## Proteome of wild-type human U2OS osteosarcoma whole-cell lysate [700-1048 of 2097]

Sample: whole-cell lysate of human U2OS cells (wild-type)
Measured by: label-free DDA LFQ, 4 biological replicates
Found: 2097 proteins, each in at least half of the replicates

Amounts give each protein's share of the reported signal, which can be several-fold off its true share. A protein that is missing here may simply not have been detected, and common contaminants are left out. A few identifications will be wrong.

EMC1 (ER membrane protein complex subunit 1): 150 ppm; PGRMC2 (Membrane-associated progesterone receptor component 2): 150 ppm; NDUFS6 (NADH dehydrogenase [ubiquinone] iron-sulfur protein 6, mitochondrial): 150 ppm; PPP2R1A (Serine/threonine-protein phosphatase 2A 65 kDa regulatory subunit A alpha isoform): 150 ppm; SEC61B (Protein transport protein Sec61 subunit beta): 150 ppm; PNN (Pinin): 150 ppm; POLDIP3 (Polymerase delta-interacting protein 3): 150 ppm; ZNF185 (Zinc finger protein 185): 150 ppm; MRPS22 (Small ribosomal subunit protein mS22): 150 ppm; KIF4A (Chromosome-associated kinesin KIF4A): 150 ppm.
PMPCA (Mitochondrial-processing peptidase subunit alpha): 150 ppm; CDK1 (Cyclin-dependent kinase 1): 150 ppm; IARS1 (Isoleucine--tRNA ligase, cytoplasmic): 150 ppm; CLIC1 (Chloride intracellular channel protein 1): 150 ppm; GPX8 (Probable glutathione peroxidase 8): 150 ppm; HDAC2 (Histone deacetylase 2): 150 ppm; NUP50 (Nuclear pore complex protein Nup50): 150 ppm; AIMP1 (Aminoacyl tRNA synthase complex-interacting multifunctional protein 1): 150 ppm; NDUFB10 (NADH dehydrogenase [ubiquinone] 1 beta subcomplex subunit 10): 150 ppm; TSFM (Elongation factor Ts, mitochondrial): 150 ppm.
IK (Protein Red): 150 ppm; UGP2 (UTP--glucose-1-phosphate uridylyltransferase): 150 ppm; EWSR1 (RNA-binding protein EWS): 150 ppm; DDX27 (Probable ATP-dependent RNA helicase DDX27): 150 ppm; ERLIN2 (Erlin-2): 150 ppm; PES1 (Pescadillo homolog): 150 ppm; RNPS1 (RNA-binding protein with serine-rich domain 1): 150 ppm; GRHPR (Glyoxylate reductase/hydroxypyruvate reductase): 150 ppm; POFUT1 (GDP-fucose protein O-fucosyltransferase 1): 150 ppm; PRPF6 (Pre-mRNA-processing factor 6): 150 ppm.
EDIL3 (EGF-like repeat and discoidin I-like domain-containing protein 3): 150 ppm; TXNDC12 (Thioredoxin domain-containing protein 12): 150 ppm; IQGAP1 (Ras GTPase-activating-like protein IQGAP1): 150 ppm; ECH1 (Delta(3,5)-Delta(2,4)-dienoyl-CoA isomerase, mitochondrial): 140 ppm; NPC2 (NPC intracellular cholesterol transporter 2): 140 ppm; AK4 (Adenylate kinase 4, mitochondrial): 140 ppm; NCLN (BOS complex subunit NCLN): 140 ppm; EPHA2 (Ephrin type-A receptor 2): 140 ppm; RRS1 (Ribosome biogenesis regulatory protein homolog): 140 ppm; U2SURP (U2 snRNP-associated SURP motif-containing protein): 140 ppm.
CNPY2 (Protein canopy homolog 2): 140 ppm; ASPH (Aspartyl/asparaginyl beta-hydroxylase): 140 ppm; TMEM33 (Transmembrane protein 33): 140 ppm; THBS1 (Thrombospondin-1): 140 ppm; CCAR1 (Cell division cycle and apoptosis regulator protein 1): 140 ppm; MRC2 (C-type mannose receptor 2): 140 ppm; DLG1 (Disks large homolog 1): 140 ppm; PELP1 (Proline-, glutamic acid- and leucine-rich protein 1): 140 ppm; SLC39A14 (Metal cation symporter ZIP14): 140 ppm; MESD (LRP chaperone MESD): 140 ppm.
PYCR2 (Pyrroline-5-carboxylate reductase 2): 140 ppm; EBP (3-beta-hydroxysteroid-Delta(8),Delta(7)-isomerase): 140 ppm; TUBA1A (Tubulin alpha-1A chain): 140 ppm; ACADM (Medium-chain specific acyl-CoA dehydrogenase, mitochondrial): 140 ppm; SRPRB (Signal recognition particle receptor subunit beta): 140 ppm; MIX23 (Protein MIX23): 140 ppm; MBOAT7 (Membrane-bound acylglycerophosphatidylinositol O-acyltransferase MBOAT7): 140 ppm; M6PR (Cation-dependent mannose-6-phosphate receptor): 140 ppm; PMPCB (Mitochondrial-processing peptidase subunit beta): 140 ppm; RDH11 (Retinol dehydrogenase 11): 140 ppm.
SPARC (SPARC): 130 ppm; RRP9 (U3 small nucleolar RNA-interacting protein 2): 130 ppm; FLOT1 (Flotillin-1): 130 ppm; TECR (Very-long-chain enoyl-CoA reductase): 130 ppm; EEF1B2 (Elongation factor 1-beta): 130 ppm; ARHGDIA (Rho GDP-dissociation inhibitor 1): 130 ppm; EIF6 (Eukaryotic translation initiation factor 6): 130 ppm; TPM4 (Tropomyosin alpha-4 chain): 130 ppm; SRRT (Serrate RNA effector molecule homolog): 130 ppm; MRPS9 (Small ribosomal subunit protein uS9m): 130 ppm.
ARL6IP1 (ADP-ribosylation factor-like protein 6-interacting protein 1): 130 ppm; ARF1/ARF3 (ADP-ribosylation factor 1): 130 ppm; EXOSC10 (Exosome complex component 10): 130 ppm; NDUFB9 (NADH dehydrogenase [ubiquinone] 1 beta subcomplex subunit 9): 130 ppm; NDUFV2 (NADH dehydrogenase [ubiquinone] flavoprotein 2, mitochondrial): 130 ppm; SOD1 (Superoxide dismutase [Cu-Zn]): 130 ppm; REEP5 (Receptor expression-enhancing protein 5): 130 ppm; SYNJ2BP (Synaptojanin-2-binding protein): 130 ppm; EIF3L (Eukaryotic translation initiation factor 3 subunit L): 130 ppm; PSMC2 (26S proteasome regulatory subunit 7): 130 ppm.
LRP1 (Prolow-density lipoprotein receptor-related protein 1): 130 ppm; PSMC6 (26S proteasome regulatory subunit 10B): 130 ppm; TNPO1 (Transportin-1): 120 ppm; CEBPZ (CCAAT/enhancer-binding protein zeta): 120 ppm; TTYH3 (Protein tweety homolog 3): 120 ppm; CD81 (CD81 antigen): 120 ppm; YBX3 (Y-box-binding protein 3): 120 ppm; ATP6V1A (V-type proton ATPase catalytic subunit A): 120 ppm; RPS28 (Small ribosomal subunit protein eS28): 120 ppm; SURF4 (Surfeit locus protein 4): 120 ppm.
P3H3 (Prolyl 3-hydroxylase 3): 120 ppm; ZC3H14 (Zinc finger CCCH domain-containing protein 14): 120 ppm; SYNPO (Synaptopodin): 120 ppm; COPA (Coatomer subunit alpha): 120 ppm; COX6B1 (Cytochrome c oxidase subunit 6B1): 120 ppm; NDUFA8 (NADH dehydrogenase [ubiquinone] 1 alpha subcomplex subunit 8): 120 ppm; MYL6 (Myosin light polypeptide 6): 120 ppm; PRMT1 (Protein arginine N-methyltransferase 1): 120 ppm; MRPL1 (Large ribosomal subunit protein uL1m): 120 ppm; RAP2B (Ras-related protein Rap-2b): 120 ppm.
YARS2 (Tyrosine--tRNA ligase, mitochondrial): 120 ppm; CYP51A1 (Lanosterol 14-alpha demethylase): 120 ppm; DNAJA1 (DnaJ homolog subfamily A member 1): 120 ppm; NUCB2 (Nucleobindin-2): 120 ppm; DDX50 (ATP-dependent RNA helicase DDX50): 120 ppm; HADH (Hydroxyacyl-coenzyme A dehydrogenase, mitochondrial): 120 ppm; HDLBP (Vigilin): 120 ppm; SRSF5 (Serine/arginine-rich splicing factor 5): 120 ppm; MISP (Mitotic interactor and substrate of PLK1): 120 ppm; RBM10 (RNA-binding protein 10): 120 ppm.
SERBP1 (SERPINE1 mRNA-binding protein 1): 120 ppm; EIF3I (Eukaryotic translation initiation factor 3 subunit I): 120 ppm; SAP18 (Histone deacetylase complex subunit SAP18): 120 ppm; CSNK2A1/CSNK2A3 (Casein kinase II subunit alpha): 120 ppm; TUBA1C (Tubulin alpha-1C chain): 120 ppm; RAB35 (Ras-related protein Rab-35): 120 ppm; PAM16 (Mitochondrial import inner membrane translocase subunit TIM16): 120 ppm; LAP3 (Cytosol aminopeptidase): 120 ppm; ARVCF (Splicing regulator ARVCF): 110 ppm; SUPT16H (FACT complex subunit SPT16): 110 ppm.
PHF5A (PHD finger-like domain-containing protein 5A): 110 ppm; DDX23 (Probable ATP-dependent RNA helicase DDX23): 110 ppm; WDR36 (WD repeat-containing protein 36): 110 ppm; MLEC (Malectin): 110 ppm; EIF3E (Eukaryotic translation initiation factor 3 subunit E): 110 ppm; RPL19 (Large ribosomal subunit protein eL19): 110 ppm; GPI (Glucose-6-phosphate isomerase): 110 ppm; RPL39P5/RPL39 (Putative ribosomal protein eL39-like 5): 110 ppm, found in 3 of 4; RHOT2 (Mitochondrial Rho GTPase 2): 110 ppm; ERLIN1 (Erlin-1): 110 ppm.
FUBP3 (Far upstream element-binding protein 3): 110 ppm; CHERP (Calcium homeostasis endoplasmic reticulum protein): 110 ppm; SUMO2 (Small ubiquitin-related modifier 2): 110 ppm; STT3B (Dolichyl-diphosphooligosaccharide--protein glycosyltransferase subunit STT3B): 110 ppm; PTK7 (Inactive tyrosine-protein kinase 7): 110 ppm; ITGA5 (Integrin alpha-5): 110 ppm; ATP5MK (ATP synthase F(0) complex subunit k, mitochondrial): 110 ppm; NUP205 (Nuclear pore complex protein Nup205): 110 ppm; SCARB2 (Lysosome membrane protein 2): 110 ppm; MYDGF (Myeloid-derived growth factor): 110 ppm.
LMAN2 (Vesicular integral-membrane protein VIP36): 110 ppm; ZMPSTE24 (CAAX prenyl protease 1 homolog): 110 ppm; NDUFA13 (NADH dehydrogenase [ubiquinone] 1 alpha subcomplex subunit 13): 110 ppm; PARK7 (Parkinson disease protein 7): 110 ppm; PABPC4 (Polyadenylate-binding protein 4): 110 ppm; SNRPB2 (U2 small nuclear ribonucleoprotein B''): 110 ppm; FKBP8 (Peptidyl-prolyl cis-trans isomerase FKBP8): 110 ppm; PTGES3 (Prostaglandin E synthase 3): 110 ppm, found in 3 of 4; API5 (Apoptosis inhibitor 5): 110 ppm; HSDL2 (Hydroxysteroid dehydrogenase-like protein 2): 110 ppm.
EIF4G2 (Eukaryotic translation initiation factor 4 gamma 2): 110 ppm; STEAP3 (Metalloreductase STEAP3): 110 ppm; GLG1 (Golgi apparatus protein 1): 110 ppm; NDUFA12 (NADH dehydrogenase [ubiquinone] 1 alpha subcomplex subunit 12): 100 ppm; RHOG (Rho-related GTP-binding protein RhoG): 100 ppm; POGZ (Pogo transposable element with ZNF domain): 100 ppm; PWP2 (Periodic tryptophan protein 2 homolog): 100 ppm; NOL6 (Nucleolar protein 6): 100 ppm; SDF2L1 (Stromal cell-derived factor 2-like protein 1): 100 ppm; TYMS (Thymidylate synthase): 100 ppm.
PTGES2 (Prostaglandin E synthase 2): 100 ppm; ATP5F1EP2/ATP5F1E (ATP synthase subunit epsilon-like protein, mitochondrial): 100 ppm; MCCC2 (Methylcrotonoyl-CoA carboxylase beta chain, mitochondrial): 100 ppm; ACLY (ATP-citrate synthase): 100 ppm; ABCD3 (ATP-binding cassette sub-family D member 3): 100 ppm; MYO1B (Unconventional myosin-Ib): 100 ppm; TACO1 (Translational activator of cytochrome c oxidase 1): 100 ppm; TBL3 (Transducin beta-like protein 3): 100 ppm; WDR1 (WD repeat-containing protein 1): 100 ppm; VCL (Vinculin): 100 ppm.
MTDH (Protein LYRIC): 100 ppm; MRPL13 (Large ribosomal subunit protein uL13m): 100 ppm; CACYBP (Calcyclin-binding protein): 100 ppm; BAIAP2 (BAR/IMD domain-containing adapter protein 2): 100 ppm; BOP1 (Ribosome biogenesis protein BOP1): 100 ppm; PPP1CB (Serine/threonine-protein phosphatase PP1-beta catalytic subunit): 100 ppm; DARS2 (Aspartate--tRNA ligase, mitochondrial): 99 ppm; PCK2 (Phosphoenolpyruvate carboxykinase [GTP], mitochondrial): 99 ppm; PTPN1 (Tyrosine-protein phosphatase non-receptor type 1): 99 ppm; SPTLC1 (Serine palmitoyltransferase 1): 99 ppm.
TCERG1 (Transcription elongation regulator 1): 99 ppm; MRPL3 (Large ribosomal subunit protein uL3m): 99 ppm; MAGT1 (Dolichyl-diphosphooligosaccharide--protein glycosyltransferase subunit MAGT1): 98 ppm; SRP72 (Signal recognition particle subunit SRP72): 98 ppm; HSD17B12 (Very-long-chain 3-oxoacyl-CoA reductase): 98 ppm; RPL34 (Large ribosomal subunit protein eL34): 98 ppm; NRAS (GTPase NRas): 97 ppm; SCFD1 (Sec1 family domain-containing protein 1): 97 ppm; MYL12A/MYL12B/MYL9 (Myosin regulatory light chain 12A): 97 ppm; TM9SF4 (Transmembrane 9 superfamily member 4): 97 ppm.
RALA (Ras-related protein Ral-A): 97 ppm; NPM3 (Nucleoplasmin-3): 96 ppm; SMARCA1 (SWI/SNF-related matrix-associated actin-dependent regulator of chromatin subfamily A member 1): 96 ppm; RAD50 (DNA repair protein RAD50): 96 ppm; RBBP7 (Histone-binding protein RBBP7): 96 ppm; CORO1B (Coronin-1B): 95 ppm; DAP3 (Small ribosomal subunit protein mS29): 95 ppm; HMGA1 (High mobility group protein HMG-I/HMG-Y): 94 ppm; SRRM1 (Serine/arginine repetitive matrix protein 1): 94 ppm; ERBIN (Erbin): 94 ppm.
SLC25A11 (Mitochondrial 2-oxoglutarate/malate carrier protein): 94 ppm; ECI2 (Enoyl-CoA delta isomerase 2): 93 ppm; NOC3L (Nucleolar complex protein 3 homolog): 93 ppm; ARL8B (ADP-ribosylation factor-like protein 8B): 93 ppm; GTF2I (General transcription factor II-I): 92 ppm; IPO5 (Importin-5): 92 ppm; RBM28 (RNA-binding protein 28): 92 ppm; KGD4 (Alpha-ketoglutarate dehydrogenase component 4): 92 ppm; SFXN3 (Sideroflexin-3): 92 ppm; MAGED2 (Melanoma-associated antigen D2): 92 ppm.
POLR2B (DNA-directed RNA polymerase II subunit RPB2): 92 ppm; RRAS (Ras-related protein R-Ras): 92 ppm; NLN (Neurolysin, mitochondrial): 92 ppm; RANBP1 (Ran-specific GTPase-activating protein): 91 ppm; METAP1 (Methionine aminopeptidase 1): 91 ppm; NCAPD2 (Condensin complex subunit 1): 91 ppm; PSMC4 (26S proteasome regulatory subunit 6B): 91 ppm; ATP5ME (ATP synthase F(0) complex subunit e, mitochondrial): 91 ppm; IDH2 (Isocitrate dehydrogenase [NADP], mitochondrial): 91 ppm; SMARCE1 (SWI/SNF-related matrix-associated actin-dependent regulator of chromatin subfamily E member 1): 91 ppm.
GATAD2B (Transcriptional repressor p66-beta): 91 ppm; APEX1 (DNA repair nuclease/redox regulator APEX1): 91 ppm; GOLGB1 (Golgin subfamily B member 1): 90 ppm; PSMD8 (26S proteasome non-ATPase regulatory subunit 8): 90 ppm, found in 2 of 4; CD59 (CD59 glycoprotein): 90 ppm; UBTF (Nucleolar transcription factor 1): 90 ppm; RPS24 (Small ribosomal subunit protein eS24): 90 ppm; BTF3 (Transcription factor BTF3): 90 ppm; RPL37A (Large ribosomal subunit protein eL43): 90 ppm; YWHAG (14-3-3 protein gamma): 89 ppm.
MPHOSPH10 (U3 small nucleolar ribonucleoprotein protein MPP10): 89 ppm; RPF2 (Ribosome production factor 2 homolog): 89 ppm; GTPBP4 (GTP-binding protein 4): 89 ppm; HIBADH (3-hydroxyisobutyrate dehydrogenase, mitochondrial): 89 ppm; DPM1 (Dolichol-phosphate mannosyltransferase subunit 1): 89 ppm; COX5B (Cytochrome c oxidase subunit 5B, mitochondrial): 89 ppm; SLC25A24 (Mitochondrial adenyl nucleotide antiporter SLC25A24): 89 ppm; CLPX (ATP-dependent clpX-like chaperone, mitochondrial): 89 ppm; NUP107 (Nuclear pore complex protein Nup107): 89 ppm; IGF2BP2 (Insulin-like growth factor 2 mRNA-binding protein 2): 89 ppm.
GNG12 (Guanine nucleotide-binding protein G(I)/G(S)/G(O) subunit gamma-12): 88 ppm; C8orf82 (UPF0598 protein C8orf82): 88 ppm; SCAMP3 (Secretory carrier-associated membrane protein 3): 87 ppm; NDUFA7 (NADH dehydrogenase [ubiquinone] 1 alpha subcomplex subunit 7): 87 ppm; HIBCH (3-hydroxyisobutyryl-CoA hydrolase, mitochondrial): 87 ppm; MRPL4 (Large ribosomal subunit protein uL4m): 87 ppm; ST13/ST13P5/ST13P4 (Hsc70-interacting protein): 87 ppm; NCAM1 (Neural cell adhesion molecule 1): 87 ppm; SEPTIN7 (Septin-7): 87 ppm; ZNF512 (Zinc finger protein 512): 87 ppm.
DECR1 (2,4-dienoyl-CoA reductase [(3E)-enoyl-CoA-producing], mitochondrial): 86 ppm; CTSZ (Cathepsin Z): 86 ppm; NIFK (MKI67 FHA domain-interacting nucleolar phosphoprotein): 86 ppm; ACOT9 (Acyl-coenzyme A thioesterase 9, mitochondrial): 86 ppm; PRKCA (Protein kinase C alpha type): 86 ppm; RPS15 (Small ribosomal subunit protein uS19): 86 ppm; SCCPDH (Saccharopine dehydrogenase-like oxidoreductase): 86 ppm; MRPL45 (Large ribosomal subunit protein mL45): 86 ppm; TM9SF3 (Transmembrane 9 superfamily member 3): 86 ppm; MAPRE1 (Microtubule-associated protein RP/EB family member 1): 85 ppm.
NOC2L (Nucleolar complex protein 2 homolog): 85 ppm; SNRPG/SNRPGP15 (Small nuclear ribonucleoprotein G): 85 ppm; LARS1 (Leucine--tRNA ligase, cytoplasmic): 85 ppm; COL4A1 (Collagen alpha-1(IV) chain): 85 ppm; ABLIM1 (Actin-binding LIM protein 1): 85 ppm; MRPL11 (Large ribosomal subunit protein uL11m): 85 ppm; NXF1 (Nuclear RNA export factor 1): 85 ppm; CNBP (CCHC-type zinc finger nucleic acid binding protein): 84 ppm; HMGCS1 (Hydroxymethylglutaryl-CoA synthase, cytoplasmic): 84 ppm; SUMO1 (Small ubiquitin-related modifier 1): 84 ppm.
LIN7C (Protein lin-7 homolog C): 84 ppm; NAPA (Alpha-soluble NSF attachment protein): 84 ppm; ANP32A (Acidic leucine-rich nuclear phosphoprotein 32 family member A): 84 ppm; ALDH6A1 (Methylmalonate-semialdehyde/malonate-semialdehyde dehydrogenase [acylating], mitochondrial): 83 ppm; NASP (Nuclear autoantigenic sperm protein): 83 ppm; CLPTM1 (Putative lipid scramblase CLPTM1): 83 ppm; MIF (Macrophage migration inhibitory factor): 83 ppm; NDUFAF2 (NADH dehydrogenase [ubiquinone] 1 alpha subcomplex assembly factor 2): 83 ppm; TIAL1 (Nucleolysin TIAR): 83 ppm; PSMB2 (Proteasome subunit beta type-2): 83 ppm.
TMX2 (Thioredoxin-related transmembrane protein 2): 82 ppm; NDUFS5 (NADH dehydrogenase [ubiquinone] iron-sulfur protein 5): 82 ppm; COX20 (Cytochrome c oxidase assembly protein COX20, mitochondrial): 82 ppm; ACOX1 (Peroxisomal acyl-coenzyme A oxidase 1): 82 ppm; LASP1 (LIM and SH3 domain protein 1): 81 ppm; MRPL39 (Large ribosomal subunit protein mL39): 81 ppm; NUP133 (Nuclear pore complex protein Nup133): 81 ppm; FAM162A (Protein FAM162A): 81 ppm; SQSTM1 (Sequestosome-1): 81 ppm; NUP210 (Nuclear pore membrane glycoprotein 210): 81 ppm.
THY1 (Thy-1 membrane glycoprotein): 81 ppm; NDUFB4 (NADH dehydrogenase [ubiquinone] 1 beta subcomplex subunit 4): 81 ppm; MRPL17 (Large ribosomal subunit protein bL17m): 81 ppm; ZFPL1 (Zinc finger protein-like 1): 80 ppm; ZC3H11A (Zinc finger CCCH domain-containing protein 11A): 80 ppm; EIF3G (Eukaryotic translation initiation factor 3 subunit G): 80 ppm; MYH10 (Myosin-10): 80 ppm; DERL1 (Derlin-1): 80 ppm; FAM136A (Protein FAM136A): 80 ppm; STT3A (Dolichyl-diphosphooligosaccharide--protein glycosyltransferase subunit STT3A): 80 ppm.
PPT1 (Palmitoyl-protein thioesterase 1): 80 ppm; SUN2 (SUN domain-containing protein 2): 80 ppm; MDH1 (Malate dehydrogenase, cytoplasmic): 79 ppm; WDR5 (WD repeat-containing protein 5): 79 ppm; TXN (Thioredoxin): 79 ppm; PRDX6 (Peroxiredoxin-6): 79 ppm; CSTF1 (Cleavage stimulation factor subunit 1): 79 ppm; RNMT (mRNA cap guanine-N(7) methyltransferase): 79 ppm; GNS (N-acetylglucosamine-6-sulfatase): 79 ppm; CADM1 (Cell adhesion molecule 1): 79 ppm.
CPSF3 (Cleavage and polyadenylation specificity factor subunit 3): 78 ppm; DNAJC19 (Mitochondrial import inner membrane translocase subunit TIM14): 78 ppm; VAT1 (Synaptic vesicle membrane protein VAT-1 homolog): 78 ppm; PCYOX1L (Prenylcysteine oxidase 1-like): 78 ppm; OXA1L (Mitochondrial inner membrane protein OXA1L): 78 ppm; LAMTOR3 (Ragulator complex protein LAMTOR3): 78 ppm; MARS1 (Methionine--tRNA ligase, cytoplasmic): 77 ppm; TAPBP (Tapasin): 77 ppm; ATP5MF (ATP synthase F(0) complex subunit f, mitochondrial): 77 ppm; FKBP3 (Peptidyl-prolyl cis-trans isomerase FKBP3): 77 ppm.
MRPS35 (Small ribosomal subunit protein mS35): 77 ppm; GNAS (Guanine nucleotide-binding protein G(s) subunit alpha isoforms XLas): 77 ppm; SEC63 (Translocation protein SEC63 homolog): 77 ppm; SUMF2 (Inactive C-alpha-formylglycine-generating enzyme 2): 77 ppm; YLPM1 (YLP motif-containing protein 1): 77 ppm; MRPS23 (Small ribosomal subunit protein mS23): 77 ppm; PREB (Guanine nucleotide-exchange factor SEC12): 77 ppm; SRP9 (Signal recognition particle 9 kDa protein): 76 ppm; CPSF1 (Cleavage and polyadenylation specificity factor subunit 1): 76 ppm; HEATR1 (HEAT repeat-containing protein 1): 76 ppm.
CCDC86 (Coiled-coil domain-containing protein 86): 76 ppm; EIF3D (Eukaryotic translation initiation factor 3 subunit D): 76 ppm; VARS1 (Valine--tRNA ligase): 76 ppm; RFC2 (Replication factor C subunit 2): 76 ppm; TBRG4 (FAST kinase domain-containing protein 4): 76 ppm; GPRC5A (Retinoic acid-induced protein 3): 76 ppm; FKBP2 (Peptidyl-prolyl cis-trans isomerase FKBP2): 75 ppm; WBP11 (WW domain-binding protein 11): 75 ppm; SEL1L (Protein sel-1 homolog 1): 75 ppm; YTHDC1 (YTH domain-containing protein 1): 75 ppm.
HDGFL2 (Hepatoma-derived growth factor-related protein 2): 75 ppm; MGST3 (Glutathione S-transferase 3, mitochondrial): 75 ppm; SACM1L (Phosphatidylinositol-3-phosphatase SAC1): 75 ppm; RCN2 (Reticulocalbin-2): 74 ppm; EIF3H (Eukaryotic translation initiation factor 3 subunit H): 74 ppm; FAU (Ubiquitin-like FUBI-ribosomal protein eS30 fusion protein): 74 ppm; UTP14A (U3 small nucleolar RNA-associated protein 14 homolog A): 74 ppm; SYMPK (Symplekin): 74 ppm; PON2 (Serum paraoxonase/arylesterase 2): 74 ppm.